## Homo sapiens BRI3 Membrane protein BRI3

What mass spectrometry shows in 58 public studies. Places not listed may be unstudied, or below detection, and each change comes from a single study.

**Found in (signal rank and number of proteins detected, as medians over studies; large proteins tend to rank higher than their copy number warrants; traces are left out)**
microglia | rank 2000 of 7200 (1 study)
sperm | rank 1900 of 6800 (2 studies, 620 to 3200)
blood neutrophils | rank 2000 of 4100 (5 studies, 720 to 3300)
dermal fibroblasts | rank 2700 of 7500 (2 studies, 2000 to 3300)
gingival fibroblasts (Homo sapiens with Human alphaherpesvirus 1) | rank 2200 of 5200 (1 study)
melanoma cells | rank 3200 of 7400 (1 study)
adrenal gland | rank 3200 of 6300 (1 study)
kidney endothelial cells | rank 3800 of 8500 (1 study)
monocyte-derived macrophages | rank 3000 of 5000 (2 studies, 2300 to 3700)
T-REx-293 cells | rank 4100 of 8900 (1 study)
hepatic stellate cells | rank 3400 of 6400 (1 study)
liver endothelial cells | rank 4100 of 8400 (1 study)
RCC4 cells | rank 3600 of 6300 (1 study)
brain endothelial cells | rank 4200 of 8500 (1 study)
blood outgrowth endothelial cells | rank 4200 of 8300 (1 study)
cardiac endothelial cells | rank 4300 of 8400 (1 study)
iPSC-derived macrophages | rank 4500 of 9100 (1 study)
lung endothelial cells | rank 4400 of 8500 (1 study)
HUVEC | rank 4400 of 8500 (1 study)
MDA-MB-231 cells | rank 3800 of 6200 (3 studies, 1800 to 6600)
umbilical vein endothelial cells | rank 4000 of 6500 (1 study)
HEK293 cells | rank 4900 of 8900 (2 studies, 4800 to 5100)
aortic endothelial cells | rank 5000 of 8600 (1 study)
OVCAR-8 cells | rank 4200 of 6000 (1 study)
liver sinusoidal endothelial cells | rank 4500 of 6800 (1 study)
thoracic aorta | rank 4600 of 6800 (1 study)
induced pluripotent stem cells | rank 5600 of 8800 (2 studies, 4900 to 6200)
MCF7 cells | rank 5700 of 8900 (1 study)
Huh7 cells | rank 6400 of 10000 (2 studies, 6000 to 6800)
Merkel cell carcinoma xenograft tumor (Homo sapiens with Mus musculus) | rank 6700 of 11000 (1 study)
MIA PaCa-2 cells | rank 6000 of 8600 (1 study)
SK-MEL-28 cells | rank 6800 of 11000 (1 study)
prostate cancer cells | rank 6700 of 9600 (1 study)
LS180 cells | rank 7300 of 11000 (1 study)

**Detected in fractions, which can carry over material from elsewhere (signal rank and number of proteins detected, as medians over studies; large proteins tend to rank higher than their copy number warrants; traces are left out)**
SK-N-AS cells, plasma membrane | rank 260 of 4400 (1 study)
ARPE-19 cells, late endosomes | rank 300 of 2400 (1 study)
NB-EBC1 cells, plasma membrane | rank 450 of 5000 (1 study)
SH-SY5Y cells, plasma membrane | rank 620 of 4600 (1 study)
OMM2.5 cells, extracellular vesicles | rank 390 of 1600 (1 study)
Kelly cells, plasma membrane | rank 620 of 3400 (1 study)
NLF cells, plasma membrane | rank 740 of 4300 (1 study)
NGP cells, plasma membrane | rank 870 of 5500 (1 study)
NBL-S cells, plasma membrane | rank 870 of 4800 (1 study)
SK-N-BE(2)-C cells, plasma membrane | rank 920 of 4900 (1 study)
MRC-5 cells, membranes | rank 750 of 2800 (1 study)
IMR-5 cells, plasma membrane | rank 1100 of 4500 (1 study)

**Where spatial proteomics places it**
lysosome | HEK293 cells, SGBS preadipocytes
Golgi apparatus, including endosome and lysosome | U251 cells
endoplasmic reticulum (UniProt gives lysosome and cytoplasm) | SGBS adipocytes

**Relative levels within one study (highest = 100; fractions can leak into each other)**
central nervous system cancer cell lines 100, pancreas cancer cell lines 89, skin cancer cell lines 84, kidney cancer cell lines 76, down to haematopoietic and lymphoid cancer cell lines 32
BT-549 cells 100, HCC1187 cells 58, SK-BR-3 cells 42, HCC70 cells 38, down to LCC2 cells 17
MDA-MB-157 cells 100, SUM149PT cells 65, CAL-51 cells 61, HCC1419 cells 42, down to HCC38 cells 24
SK-MEL-3 cells 100, G-361 cells 58, SH-4 cells 53, SK-MEL-1 cells 42, down to A375 cells 7
COG-LL-394h cells 100, PEER cells 93, COG-LL-355h cells 82, Kasumi-10 cells 68, down to KARPAS-45 cells 17
fractions of MDA-MB-231 cells: small extracellular vesicles 100, blebbisomes 38, motile vesicles 23, large extracellular vesicles 11

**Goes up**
human ASC/TERT1 adipose-derived mesenchymal stem cells carrying an empty vector; osteogenic induction for 14 days vs growth medium (day 0), mock control cells: 1.8-fold (n=3)
cultured human cells (FamB set); Torin plus ATR inhibitor vs Torin alone: 1.9-fold (n=4)
human HCC827 lung adenocarcinoma cells; gefitinib-resistant HCC827/GR vs parental HCC827: 4-fold (n=3)
human Huh7 hepatoma cells; 10 mM FAC vs untreated: 2.9-fold (n=4)
human Huh7 hepatoma cells; 1 mM FAC with copper vs untreated: 1.7-fold (n=4)
human Huh7 hepatoma cells; 10 mM FAC with copper vs untreated: 2-fold (n=4)
induced hepatocytes differentiated from human iPSCs in culture vs human induced pluripotent stem cells; induced hepatocytes vs iPSCs, both control: 2-fold (n=5)
human induced pluripotent stem cells differentiated into keratinocytes in culture; day 17 of differentiation vs day 0: 2.3-fold (n=5)
human KOLF2.1J iPSCs differentiated into neurons in culture; day 7 of neuronal differentiation vs undifferentiated iPSCs: 2.3-fold (n=5)
human KOLF2.1J iPSCs differentiated into neurons in culture; day 10 of neuronal differentiation vs undifferentiated iPSCs: 2.3-fold (n=5)
human KOLF2.1J iPSCs differentiated into neurons in culture; day 14 of neuronal differentiation vs undifferentiated iPSCs: 2.3-fold (n=5)
human KOLF2.1J iPSCs differentiated into neurons in culture; day 21 of neuronal differentiation vs undifferentiated iPSCs: 2.2-fold (n=5)
human KOLF2.1J iPSCs differentiated into neurons in culture; day 28 of neuronal differentiation vs undifferentiated iPSCs: 2.4-fold (n=5)
human JMSU1 bladder cancer cells; erdafitinib-resistant vs parental: 2.3-fold (n=3)
human LUHMES cells differentiated towards neurons in culture; day 15 of differentiation vs day 0, wild type: 3.1-fold (n=3)

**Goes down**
primary B cells isolated from human peripheral blood and cultured; EBV infection (2 days) vs uninfected: 1.9-fold (n=3)
primary B cells isolated from human peripheral blood and cultured; EBV infection (4 days) vs uninfected: 2.2-fold (n=3)
primary B cells isolated from human peripheral blood and cultured; EBV infection (7 days) vs uninfected: 2.2-fold (n=3)
primary B cells isolated from human peripheral blood and cultured; EBV infection (14 days) vs uninfected: 1.9-fold (n=3)
human fibroblast cells; Sendai virus (4 h) vs uninfected: 1.3-fold (n=2)
human fibroblast cells; Sendai virus (6 h) vs uninfected: 1.4-fold (n=2)
human induced pluripotent stem cells 201B7 vs human dermal fibroblasts HDF1388 in culture; iPSC 201B7 vs parental dermal fibroblasts: 6.2-fold (n=3)
human induced pluripotent stem cells differentiated into keratinocytes in culture; passage 0 vs day 17 of differentiation: 2.1-fold (n=5)
early-stage non-small cell lung cancer tumours; large cell neuroendocrine carcinoma vs adenocarcinoma: 1.4-fold (n=10)
in vitro differentiated human SGBS adipocytes; 10 µM TBBPS vs DMSO (8 days): 1.8-fold (n=4)
in vitro differentiated human SGBS adipocytes; 10 µM TCBPS vs DMSO (8 days): 1.8-fold (n=4)

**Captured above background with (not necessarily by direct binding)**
streptavidin pull-downs of APEX2-biotinylated proteins from human HEK293T cells; lysosomal APEX2 (LAMP1) vs cytosolic APEX2 (NES): 63-fold (n=3)
streptavidin pull-downs of APEX2-biotinylated proteins from human HEK293T cells; late endosome/lysosome APEX2 (LAMTOR1) vs cytosolic APEX2 (NES): 37-fold (n=3)

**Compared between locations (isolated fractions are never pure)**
extracellular vesicles from human MDA-MB-231 breast cancer cells; MoVes vs small EVs: 3.7-fold lower (n=3)